# Vamp5 vesicle-associated membrane protein 5 isoform X1, Cavia porcellus

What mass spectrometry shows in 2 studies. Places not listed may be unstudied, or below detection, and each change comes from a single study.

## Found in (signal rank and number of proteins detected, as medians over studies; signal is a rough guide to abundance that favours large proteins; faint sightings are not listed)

* choroid: no. 4100 of 6700 (1 study)

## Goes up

* aortic constriction plus isoproterenol heart failure vs sham control — left ventricle free wall of guinea pig hearts — 3.2-fold (n=4)

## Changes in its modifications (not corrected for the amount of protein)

* S88 phosphorylation (XP_013006974.1): aortic constriction plus isoproterenol heart failure vs sham control — left ventricle free wall of guinea pig hearts — 1.7-fold lower (n=4)